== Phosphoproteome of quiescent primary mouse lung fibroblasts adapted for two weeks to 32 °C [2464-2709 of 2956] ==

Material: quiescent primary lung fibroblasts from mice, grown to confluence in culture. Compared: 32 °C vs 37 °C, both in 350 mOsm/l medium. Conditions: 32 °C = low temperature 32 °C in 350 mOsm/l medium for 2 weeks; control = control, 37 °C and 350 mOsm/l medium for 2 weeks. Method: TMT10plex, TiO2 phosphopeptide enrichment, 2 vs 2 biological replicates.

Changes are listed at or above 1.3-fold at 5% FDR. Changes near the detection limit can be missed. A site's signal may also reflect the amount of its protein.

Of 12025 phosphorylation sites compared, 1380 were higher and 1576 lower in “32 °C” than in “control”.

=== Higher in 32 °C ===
Reticulophagy regulator 3 (Retreg3 S436) [Q9CQV4]: 1.4x, 2/2 agree; Atrophin-1 (Atn1 S101) [O35126]: 1.4x, 2/2 agree; Mitogen-activated protein kinase kinase kinase kinase (Map4k5 S434) [E9PX30]: 1.4x, 2/2 agree; Pleckstrin homology-like domain family B member 2 (Phldb2 S510) [Q8K1N2]: 1.4x, 2/2 agree; Histone-lysine N-methyltransferase (Whsc1l1 S571) [D3Z197]: 1.4x, 2/2 agree; 5'-AMP-activated protein kinase subunit beta-1 (Prkab1 S182) [Q9R078]: 1.4x, 2/2 agree; cAMP-dependent protein kinase catalytic subunit beta (Prkacb S322) [P68181]: 1.4x, 2/2 agree; Mitogen-activated protein kinase kinase kinase 3 (Map3k3 S237) [Q61084]: 1.4x, 2/2 agree; Protein capicua homolog (Cic S1338) [Q924A2]: 1.4x, 2/2 agree; Alpha-1-syntrophin (Snta1 S183) [Q61234]: 1.4x, 2/2 agree; Zinc finger and SCAN domain-containing protein 21 (Zscan21 S291 and/or S292) [Q07231]: 1.4x, 2/2 agree; Lipolysis-stimulated lipoprotein receptor (Lsr S473) [Q99KG5]: 1.4x, 2/2 agree; SH3 domain-binding protein 1 (Sh3bp1 T534) [P55194]: 1.4x, 2/2 agree; Centrosomal protein of 170 kDa protein B (Cep170b T541) [Q80U49]: 1.4x, 2/2 agree; Ankyrin-2 (Ank2 S1428) [Q8C8R3]: 1.4x, 2/2 agree.
Sodium-dependent phosphate transporter 1 (Slc20a1 S273) [Q61609]: 1.4x, 2/2 agree; Supervillin (Svil S761) [Q8K4L3]: 1.4x, 2/2 agree; Probable JmjC domain-containing histone demethylation protein 2C (Jmjd1c S1789) [Q69ZK6]: 1.3x, 2/2 agree; Homeobox protein cut-like (Cux1 S1330) [H3BJQ9]: 1.3x, 2/2 agree; Inactive tyrosine-protein kinase PEAK1 (Peak1 S791) [Q69Z38]: 1.3x, 2/2 agree; Band 4.1-like protein 3 (Epb4.1l3 S96) [A7YY80]: 1.3x, 2/2 agree; Filamin-C (Flnc S2257) [Q8VHX6]: 1.3x, 2/2 agree; Serine/threonine-protein kinase (Prkd3 S364) [Q8K1Y2]: 1.3x, 2/2 agree; Selenocysteine insertion sequence-binding protein 2-like (Secisbp2l S897) [Q6A098]: 1.3x, 2/2 agree; Lethal(3)malignant brain tumor-like protein 2 (L3mbtl2 S685 and/or S687) [P59178]: 1.3x, 2/2 agree; Intron Large complex component GCFC2 (Gcfc2 T86) [Q8BKT3]: 1.3x, 2/2 agree; Eukaryotic translation initiation factor 4 gamma 1 (Eif4g1 T214) [Q6NZJ6]: 1.3x, 2/2 agree; Tight junction protein 1 (Tjp1 S841) [P39447]: 1.3x, 2/2 agree; Paxillin (Pxn S126) [Q8VI36]: 1.3x, 2/2 agree; Nucleolar complex protein 2 homolog (Noc2l S674) [Q9WV70]: 1.3x, 2/2 agree.
DENN domain-containing protein 2B (Dennd2b S367) [Q924W7]: 1.3x, 2/2 agree; Rho GTPase-activating protein 32 (Arhgap32 S856) [Q811P8]: 1.3x, 2/2 agree; Cleavage stimulation factor subunit 2 tau variant (Cstf2t S579) [Q8C7E9]: 1.3x, 2/2 agree; Microtubule-associated protein 1A (Map1a T504) [Q9QYR6]: 1.3x, 2/2 agree; TBC1 domain family member 10A (Tbc1d10a S43) [P58802]: 1.3x, 2/2 agree; Ataxin-2 (Atxn2 S836) [O70305]: 1.3x, 2/2 agree; Protein phosphatase 1 regulatory subunit 12A (Ppp1r12a S472 and/or S473) [Q9DBR7]: 1.3x, 2/2 agree; Pyridoxal-dependent decarboxylase domain-containing protein 1 (Pdxdc1 T687) [Q99K01]: 1.3x, 2/2 agree; Rho guanine nucleotide exchange factor 2 (Arhgef2 S885) [Q60875]: 1.3x, 2/2 agree; Scavenger receptor class F member 2 (Scarf2 S640) [P59222]: 1.3x, 2/2 agree; Probable ATP-dependent RNA helicase DDX41 (Ddx41 S23) [Q91VN6]: 1.3x, 2/2 agree; Ras GTPase-activating protein-binding protein 1 (G3bp1 S231) [P97855]: 1.3x, 2/2 agree; Pericentriolar material 1 protein (Pcm1 S1766) [Q9R0L6]: 1.3x, 2/2 agree; LisH domain and HEAT repeat-containing protein KIAA1468 (2310035C23Rik S193) [E9QM90]: 1.3x, 2/2 agree; Serine/arginine repetitive matrix protein 2 (Srrm2 T823) [Q8BTI8]: 1.3x, 2/2 agree.
Src substrate cortactin (Cttn S407) [Q60598]: 1.3x, 2/2 agree; RIKEN cDNA 2900026A02 gene (2900026A02Rik S1132) [A0A1B0GR85]: 1.3x, 2/2 agree; Ubiquitin carboxyl-terminal hydrolase (Usp24 S2045) [E9PV45]: 1.3x, 2/2 agree; ARF GTPase-activating protein GIT1 (Git1 T401) [Q68FF6]: 1.3x, 2/2 agree; Dystrobrevin (Dtnb S394) [O70585]: 1.3x, 2/2 agree; Transmembrane protein 87A (Tmem87a S540) [Q8BXN9]: 1.3x, 2/2 agree; Arginine/serine-rich protein PNISR (Pnisr S211) [A2AJT4]: 1.3x, 2/2 agree; Traf2 and NCK-interacting protein kinase (Tnik S740) [P83510]: 1.3x, 2/2 agree; DNA repair protein complementing XP-G cells homolog (Ercc5 S157) [P35689]: 1.3x, 2/2 agree; Adenomatous polyposis coli protein (Apc T1437) [Q61315]: 1.3x, 2/2 agree; WASH complex subunit 2 (Washc2 S388) [Q6PGL7]: 1.3x, 2/2 agree; Unconventional myosin-IXb (Myo9b S1175) [Q9QY06]: 1.3x, 2/2 agree; Lymphocyte-specific protein 1 (Lsp1 S243) [P19973]: 1.3x, 2/2 agree; Transcriptional regulator ATRX (Atrx S1194) [Q61687]: 1.3x, 2/2 agree; Selenocysteine insertion sequence-binding protein 2-like (Secisbp2l S251) [Q6A098]: 1.3x, 2/2 agree.
Specifically androgen-regulated gene protein (Sarg S397) [Q8BI29]: 1.3x, 2/2 agree; Nuclear-interacting partner of ALK (Zc3hc1 S62) [Q80YV2]: 1.3x, 2/2 agree; ARF GTPase-activating protein GIT1 (Git1 S397) [Q68FF6]: 1.3x, 2/2 agree; Cyclin-dependent kinase 18 (Cdk18 S75) [Q04899]: 1.3x, 2/2 agree; Paxillin (Pxn S130) [Q8VI36]: 1.3x, 2/2 agree; Myomegalin (Pde4dip S747) [Q80YT7]: 1.3x, 2/2 agree; Ribosomal protein S6 kinase delta-1 (Rps6kc1 S661) [Q8BLK9]: 1.3x, 2/2 agree; Diacylglycerol kinase theta (Dgkq S22 and/or S26) [Q6P5E8]: 1.3x, 2/2 agree; Pleckstrin homology-like domain family B member 1 (Phldb1 S522) [Q6PDH0]: 1.3x, 2/2 agree; Sentrin-specific protease 6 (Senp6 S355 and/or S356) [Q6P7W0]: 1.3x, 2/2 agree; Exportin-6 (Xpo6 T204) [Q924Z6]: 1.3x, 2/2 agree; CTP synthase 1 (Ctps1 S575) [P70698]: 1.3x, 2/2 agree; Cingulin-like protein 1 (Cgnl1 S203) [Q6AW69]: 1.3x, 2/2 agree; Membrane-associated phosphatidylinositol transfer protein 1 (Pitpnm1 S300) [O35954]: 1.3x, 2/2 agree; TP53-binding protein 1 (Tp53bp1 S382) [P70399]: 1.3x, 2/2 agree.
Inverted formin-2 (Inf2 T1203) [Q0GNC1]: 1.3x, 2/2 agree; DNA-directed RNA polymerase (Polr1a S1436) [O35134]: 1.3x, 2/2 agree; Protein NDRG1 (Ndrg1 S330) [Q62433]: 1.3x, 2/2 agree; HIRA-interacting protein 3 (Hirip3 S389) [Q8BLH7]: 1.3x, 2/2 agree; Receptor protein-tyrosine kinase (Flt4 S953) [P35917]: 1.3x, 2/2 agree; CLIP-associating protein 1 (Clasp1 S820) [Q80TV8]: 1.3x, 2/2 agree; Protein capicua homolog (Cic T2310) [Q924A2]: 1.3x, 2/2 agree; Centrosome-associated protein 350 (Cep350 S1200) [E9Q309]: 1.3x, 2/2 agree; Krueppel-like factor 3 (Klf3 S99) [Q60980]: 1.3x, 2/2 agree; E3 ubiquitin-protein ligase PDZRN3 (Pdzrn3 S775) [Q69ZS0]: 1.3x, 2/2 agree; Regulation of nuclear pre-mRNA domain-containing protein 2 (Rprd2 S612) [Q6NXI6]: 1.3x, 2/2 agree; Cyclin-dependent kinase 18 (Cdk18 S66) [Q04899]: 1.3x, 2/2 agree; OTU domain-containing protein 4 (Otud4 S1016) [B2RRE7]: 1.3x, 2/2 agree; Protein FAM193A (Fam193a S579) [M0QWZ1]: 1.3x, 2/2 agree; Homeobox protein cut-like (Cux1 S1318) [H3BJQ9]: 1.3x, 2/2 agree.
mRNA cap guanine-N(7) methyltransferase (Rnmt S64) [Q9D0L8]: 1.3x, 2/2 agree; 1-phosphatidylinositol 4,5-bisphosphate phosphodiesterase delta-1 (Plcd1 T457) [Q8R3B1]: 1.3x, 2/2 agree; Ras-related protein Rab-12 (Rab12 S20) [P35283]: 1.3x, 2/2 agree; Myosin light chain kinase, smooth muscle (Mylk S1798) [Q6PDN3]: 1.3x, 2/2 agree; Dedicator of cytokinesis protein 5 (Dock5 S1788) [B2RY04]: 1.3x, 2/2 agree; Y-box-binding protein 3 (Ybx3 S195 and/or S196) [Q9JKB3]: 1.3x, 2/2 agree; Serine/threonine-protein kinase PRP4 homolog (Prp4k S94) [Q61136]: 1.3x, 2/2 agree; Transcriptional enhancer factor TEF-5 (TEF-5 S11) [Q9Z0P8]: 1.3x, 2/2 agree; Y-box-binding protein 3 (Ybx3 S193) [Q9JKB3]: 1.3x, 2/2 agree; Meiosis regulator and mRNA stability factor 1 (Marf1 S1083) [Q8BJ34]: 1.3x, 2/2 agree; Src substrate cortactin (Cttn S417) [Q60598]: 1.3x, 2/2 agree; Ubiquitin-associated protein 2-like (Ubap2l S629) [Q80X50]: 1.3x, 2/2 agree; Cordon-bleu protein-like 1 (Cobll1 S551) [Q3UMF0]: 1.3x, 2/2 agree; Mediator of RNA polymerase II transcription subunit 24 (Med24 S871) [Q99K74]: 1.3x, 2/2 agree; Probable ubiquitin carboxyl-terminal hydrolase MINDY-4 (Mindy4 S123) [Q3UQI9]: 1.3x, 2/2 agree.
Kinesin-like protein KIF1B (Kif1b S1057) [Q60575]: 1.3x, 2/2 agree; Ataxin-3 (Atxn3 S273) [Q9CVD2]: 1.3x, 2/2 agree; G-protein-signaling modulator 1 (Gpsm1 S653) [Q6IR34]: 1.3x, 2/2 agree; Reticulophagy regulator 3 (Retreg3 S320) [Q9CQV4]: 1.3x, 2/2 agree; WASH complex subunit 2 (Washc2 S747) [Q6PGL7]: 1.3x, 2/2 agree; Pleckstrin homology domain-containing family M member 2 (Plekhm2 S423) [Q80TQ5]: 1.3x, 2/2 agree; Protein Shroom3 (Shroom3 T909) [Q9QXN0]: 1.3x, 2/2 agree; Protein NDRG1 (Ndrg1 S333) [Q62433]: 1.3x, 2/2 agree; Tripartite motif-containing protein 47 (Trim47 S591) [Q8C0E3]: 1.3x, 2/2 agree; Coatomer subunit epsilon (Cope S13) [O89079]: 1.3x, 2/2 agree; Bromodomain-containing protein 3 (Brd3 S262) [Q8K2F0]: 1.3x, 2/2 agree; Paralemmin-1 (Palm T145) [Q9Z0P4]: 1.3x, 2/2 agree; Terminal nucleotidyltransferase 4A (Tent4a S75) [Q6PB75]: 1.3x, 2/2 agree; Chaperone Ric-8A (Ric8a S435) [Q3TIR3]: 1.3x, 2/2 agree; Serine/arginine-rich splicing factor 2 (Srsf2 S208) [Q62093]: 1.3x, 2/2 agree.
Serine incorporator 3 (Serinc3 S367) [Q9QZI9]: 1.3x, 2/2 agree; Zfp295 protein (Zbtb21 S179 and/or S181 and/or T184) [Q8R0A4]: 1.3x, 2/2 agree; 1-phosphatidylinositol 4,5-bisphosphate phosphodiesterase delta-1 (Plcd1 S460) [Q8R3B1]: 1.3x, 2/2 agree.

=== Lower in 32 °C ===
Serum response factor (Srf S220) [Q9JM73]: 1.5x, 2/2 agree; Tubby-related protein 3 (Tulp3 T69) [O88413]: 1.5x, 2/2 agree; Myosin light chain kinase, smooth muscle (Mylk S1639) [Q6PDN3]: 1.5x, 2/2 agree; 182 kDa tankyrase-1-binding protein (Tnks1bp1 S1680) [P58871]: 1.5x, 2/2 agree; Protein SON (Son T97) [Q9QX47]: 1.5x, 2/2 agree; PHD finger protein 3 (Phf3 S282) [B2RQG2]: 1.5x, 2/2 agree; Transcriptional regulator ATRX (Atrx S1339) [Q61687]: 1.5x, 2/2 agree; Discoidin, CUB and LCCL domain-containing protein 2 (Dcbld2 S582) [Q91ZV3]: 1.5x, 2/2 agree; Nucleophosmin (Npm1 S216) [Q61937]: 1.5x, 2/2 agree.
Deoxynucleotidyltransferase terminal-interacting protein 2 (Dnttip2 S476) [Q8R2M2]: 1.5x, 2/2 agree; Pyruvate kinase PKM (Pkm S519) [P52480]: 1.5x, 2/2 agree; Coiled-coil domain-containing protein 186 (Ccdc186 S49) [Q8C9S4]: 1.5x, 2/2 agree; Serine/arginine repetitive matrix protein 2 (Srrm2 S982) [Q8BTI8]: 1.5x, 2/2 agree; Nestin (Nes S688) [Q6P5H2]: 1.5x, 2/2 agree; Dihydropyrimidinase-related protein 2 (Dpysl2 S402) [O08553]: 1.5x, 2/2 agree; AHNAK nucleoprotein (Ahnak S2381) [E9Q616]: 1.5x, 2/2 agree; Protrudin (Zfyve27 S129) [Q3TXX3]: 1.5x, 2/2 agree; Aminoacyl tRNA synthase complex-interacting multifunctional protein 2 (Aimp2 T82) [Q8R010]: 1.5x, 2/2 agree.
Pinin (Pnn S66) [O35691]: 1.5x, 2/2 agree; Chromosome alignment-maintaining phosphoprotein 1 (Champ1 S272) [A0A140T8S5]: 1.5x, 2/2 agree; MICOS complex subunit Mic25 (Chchd6 S13) [Q91VN4]: 1.5x, 2/2 agree; Cdc42 effector protein 1 (Cdc42ep1 S207) [Q91W92]: 1.5x, 2/2 agree; Pinin (Pnn S380) [O35691]: 1.5x, 2/2 agree; RNA demethylase ALKBH5 (Alkbh5 S362) [Q3TSG4]: 1.5x, 2/2 agree; Nucleophosmin (Npm1 S4) [Q61937]: 1.5x, 2/2 agree; UBX domain-containing protein 1 (Ubxn1 S200) [Q922Y1]: 1.5x, 2/2 agree; Ras GTPase-activating protein 3 (Rasa3 S809) [Q60790]: 1.5x, 2/2 agree.
Calnexin (Canx S553) [P35564]: 1.5x, 2/2 agree; Microtubule-associated protein 1B (Map1b S989 and/or S992) [P14873]: 1.5x, 2/2 agree; Ras-responsive element-binding protein 1 (Rreb1 S175) [Q3UH06]: 1.5x, 2/2 agree; Caveolae-associated protein 1 (Cavin1 S173) [O54724]: 1.5x, 2/2 agree; Acyl-coenzyme A thioesterase 1 (Acot1 S56) [O55137]: 1.5x, 2/2 agree; Eukaryotic translation initiation factor 5 (Eif5 S387 and/or S388) [P59325]: 1.5x, 2/2 agree; WD repeat-containing protein 44 (Wdr44 S27) [Q6NVE8]: 1.5x, 2/2 agree; Syntaxin-binding protein 5 (Stxbp5 S786) [Q8K400]: 1.5x, 2/2 agree; Cystin-1 (Cys1 S95) [Q8R4T1]: 1.5x, 2/2 agree.
Rho guanine nucleotide exchange factor 11 (Arhgef11 S665) [Q68FM7]: 1.5x, 2/2 agree; AT-rich interactive domain-containing protein 4B (Arid4b S666) [A2CG63]: 1.5x, 2/2 agree; Transport and Golgi organization protein 1 homolog (Mia3 S820) [Q8BI84]: 1.5x, 2/2 agree; Proteasome subunit alpha type (Psma1 S247) [Q9R1P4]: 1.5x, 2/2 agree; PC4 and SFRS1-interacting protein (Psip1 T134) [Q99JF8]: 1.4x, 2/2 agree; Ataxin 2-like (Atxn2l S422) [Q7TQH0]: 1.4x, 2/2 agree; La-related protein 1 (Larp1 T759) [Q6ZQ58]: 1.4x, 2/2 agree; TRIO and F-actin-binding protein (Triobp S841) [Q99KW3]: 1.4x, 2/2 agree; Signal-induced proliferation-associated 1-like protein 1 (Sipa1l1 S318) [Q8C0T5]: 1.4x, 2/2 agree.
TP53-binding protein 1 (Tp53bp1 S1110) [P70399]: 1.4x, 2/2 agree; AP2-associated protein kinase 1 (Aak1 S616) [Q3UHJ0]: 1.4x, 2/2 agree; Protein transport protein Sec16A (Sec16a S1245) [E9QAT4]: 1.4x, 2/2 agree; Probable E3 ubiquitin-protein ligase IRF2BPL (Irf2bpl S69) [Q8K3X4]: 1.4x, 2/2 agree; Transmembrane protein 119 (Tmem119 S208) [Q8R138]: 1.4x, 2/2 agree; Eukaryotic translation initiation factor 4E-binding protein 2 (Eif4ebp2 S65 and/or T70) [P70445]: 1.4x, 2/2 agree; Double-stranded RNA-binding protein Staufen homolog 2 (Stau2 S489) [Q8CJ67]: 1.4x, 2/2 agree; Filamin-B (Flnb S789) [Q80X90]: 1.4x, 2/2 agree; Insulin receptor substrate 2 (Irs2 S675) [P81122]: 1.4x, 2/2 agree.
Macrophage migration inhibitory factor (Mif S91) [P34884]: 1.4x, 2/2 agree; SWI/SNF complex subunit SMARCC2 (Smarcc2 S306) [Q6PDG5]: 1.4x, 2/2 agree; Centrosomal protein of 170 kDa (Cep170 S872) [Q6A065]: 1.4x, 2/2 agree; Autophagy-related protein 2 homolog B (Atg2b S385) [Q80XK6]: 1.4x, 2/2 agree; Sorting nexin (Snx18 S20) [Q91ZR2]: 1.4x, 2/2 agree; C-Jun-amino-terminal kinase-interacting protein 4 (Spag9 S493) [Q58A65]: 1.4x, 2/2 agree; RNA-binding protein 33 (Rbm33 S41) [Q9CXK9]: 1.4x, 2/2 agree; Zinc finger CCCH domain-containing protein 18 (Zc3h18 S528) [Q0P678]: 1.4x, 2/2 agree; Tyrosine-protein phosphatase non-receptor type 13 (Ptpn13 S265) [Q64512]: 1.4x, 2/2 agree.
Zinc finger homeobox protein 3 (Zfhx3 S573) [Q61329]: 1.4x, 2/2 agree; E3 ubiquitin-protein ligase CHIP (Stub1 S24) [Q9WUD1]: 1.4x, 2/2 agree; Large ribosomal subunit protein eL13 (Rpl13 S52) [P47963]: 1.4x, 2/2 agree; 6-phosphofructo-2-kinase/fructose-2,6-biphosphatase 3 (Pfkfb3 S461) [A2AUP3]: 1.4x, 2/2 agree; ESF1 homolog (Esf1 S657) [Q3V1V3]: 1.4x, 2/2 agree; Heat shock cognate 71 kDa protein (Hspa8 S362) [P63017]: 1.4x, 2/2 agree; Zinc finger protein 280D (Zfp280d S166) [V9GWW1]: 1.4x, 2/2 agree; Centrosomal protein of 170 kDa (Cep170 T1376) [Q6A065]: 1.4x, 2/2 agree; Macrophage migration inhibitory factor (Mif S85) [P34884]: 1.4x, 2/2 agree.
Oxygen-dependent coproporphyrinogen-III oxidase, mitochondrial (Cpox S99) [P36552]: 1.4x, 2/2 agree; Fermitin family homolog 2 (Fermt2 S159) [Q8CIB5]: 1.4x, 2/2 agree; Endophilin-A2 (Sh3gl1 S288) [Q62419]: 1.4x, 2/2 agree; Misshapen-like kinase 1 (Mink1 S750) [Q9JM52]: 1.4x, 2/2 agree; E3 ubiquitin-protein ligase CHIP (Stub1 S20) [Q9WUD1]: 1.4x, 2/2 agree; Pre-mRNA-splicing factor CWC25 homolog (Cwc25 S328) [Q9DBF7]: 1.4x, 2/2 agree; La-related protein 1 (Larp1 T765) [Q6ZQ58]: 1.4x, 2/2 agree; Hypoxia up-regulated protein 1 (Hyou1 S567) [Q9JKR6]: 1.4x, 2/2 agree; Vigilin (Hdlbp S1237) [Q8VDJ3]: 1.4x, 2/2 agree.
Transmembrane protein 87A (Tmem87a S472 and/or S475) [Q8BXN9]: 1.4x, 2/2 agree; Centrosomal protein of 170 kDa (Cep170 Y363) [Q6A065]: 1.4x, 2/2 agree; Filamin-A (Flna S1976) [Q8BTM8]: 1.4x, 2/2 agree; Microtubule-associated serine/threonine-protein kinase 2 (Mast2 S1367) [Q60592]: 1.4x, 2/2 agree; Serine/threonine-protein kinase TAO1 (Taok1 S9) [Q5F2E8]: 1.4x, 2/2 agree; Serine/arginine repetitive matrix protein 1 (Srrm1 S469) [Q52KI8]: 1.4x, 2/2 agree; Heat shock 70 kDa protein 4L (Hspa4l S579) [P48722]: 1.4x, 2/2 agree; Palladin (Palld S779) [Q9ET54]: 1.4x, 2/2 agree; Ubiquitin carboxyl-terminal hydrolase (Usp14 S393) [Q9JMA1]: 1.4x, 2/2 agree.
Phostensin (Ppp1r18 S464) [Q8BQ30]: 1.4x, 2/2 agree; ATP-binding cassette sub-family F member 1 (Abcf1 S246) [Q6P542]: 1.4x, 2/2 agree; Nucleophosmin (Npm1 S241) [Q61937]: 1.4x, 2/2 agree; Jouberin (Ahi1 S974) [Q8K3E5]: 1.4x, 2/2 agree; Kinesin-like protein (Kif21b S1150) [Q9QXL1]: 1.4x, 2/2 agree; C-Jun-amino-terminal kinase-interacting protein 4 (Spag9 S265) [Q58A65]: 1.4x, 2/2 agree; R3hdm1 protein (R3hdm1 S362) [B9EHE8]: 1.4x, 2/2 agree; Guanine nucleotide-binding protein-like 3 (Gnl3 S509) [Q8CI11]: 1.4x, 2/2 agree; Cyclin-dependent kinase 11B (Cdk11b T740 and/or S741 and/or Y751) [P24788]: 1.4x, 2/2 agree.
Anaphase-promoting complex subunit 4 (Anapc4 T781) [Q91W96]: 1.4x, 2/2 agree; BLOC-1-related complex subunit 6 (Borcs6 S173) [Q9D6W8]: 1.4x, 2/2 agree; COP9 signalosome complex subunit 1 (Gps1 S463) [Q99LD4]: 1.4x, 2/2 agree; Sorting nexin-2 (Snx2 T104) [Q9CWK8]: 1.4x, 2/2 agree; 4430402I18Rik S8 [A0A0B4J1N4]: 1.4x, 2/2 agree; Non-selective voltage-gated ion channel VDAC1 (Vdac1 S117) [Q60932]: 1.4x, 2/2 agree; Calcium/calmodulin-dependent protein kinase type II subunit gamma (Camk2g S381) [Q923T9]: 1.4x, 2/2 agree; Biorientation of chromosomes in cell division protein 1-like 1 (Bod1l S632 and/or S637) [E9Q6J5]: 1.4x, 2/2 agree; U2 small nuclear ribonucleoprotein auxiliary factor 35 kDa subunit-related protein 2 (Zrsr2 Y393) [Q62377]: 1.4x, 2/2 agree.
G-protein coupled receptor family C group 5 member B (Gprc5b S369) [Q923Z0]: 1.4x, 2/2 agree; Leucine-rich repeat-containing protein 47 (Lrrc47 S293) [Q505F5]: 1.4x, 2/2 agree; Nuclear migration protein nudC (Nudc S139) [O35685]: 1.4x, 2/2 agree; Protein CYR61 (Cyr61 S364) [Q3TX21]: 1.4x, 2/2 agree; Protein Shroom1 (Shroom1 S224) [Q5SX79]: 1.4x, 2/2 agree; Splicing factor, arginine/serine-rich 19 (Scaf1 S691 and/or S695) [Q5U4C3]: 1.4x, 2/2 agree; Protein NDRG2 (Ndrg2 S328) [Q9QYG0]: 1.4x, 2/2 agree; ATPase family AAA domain-containing protein 2 (Atad2 S780) [Q8CDM1]: 1.4x, 2/2 agree; Glucocorticoid receptor (Nr3c1 S524) [P06537]: 1.4x, 2/2 agree.
UPF0696 protein C11orf68 homolog (Bles03 S36) [Q8VD62]: 1.4x, 2/2 agree; Interleukin enhancer-binding factor 3 (Ilf3 S60) [Q9Z1X4]: 1.4x, 2/2 agree; Ral GTPase-activating protein subunit beta (Ralgapb T724) [Q8BQZ4]: 1.4x, 2/2 agree; Pleckstrin homology-like domain family B member 2 (Phldb2 T546) [Q8K1N2]: 1.4x, 2/2 agree; E3 ubiquitin-protein ligase SH3RF1 (Sh3rf1 S730) [Q69ZI1]: 1.4x, 2/2 agree; Chromodomain Y-like protein (Cdyl S203) [Q9WTK2]: 1.4x, 2/2 agree.